PBANKA_0522800 40S ribosomal protein S19, putative in Plasmodium berghei

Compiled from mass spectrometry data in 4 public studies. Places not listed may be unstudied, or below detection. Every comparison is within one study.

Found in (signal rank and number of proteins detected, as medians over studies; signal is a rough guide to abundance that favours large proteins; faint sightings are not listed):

zygotes: no. 200 of 1200 (1 study)
salivary gland (Anopheles gambiae with Plasmodium berghei): no. 670 of 3000 (1 study)
schizonts: no. 510 of 1800 (1 study)

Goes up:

Plasmodium berghei infection vs uninfected — salivary glands of adult female Anopheles gambiae mosquitoes — quantified only in P. berghei infected (n=3)

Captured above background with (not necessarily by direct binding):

mCherry-PP1c pull-down vs wild-type control pull-down — anti-RFP pull-downs from Plasmodium berghei ANKA schizonts — 2x (n=5)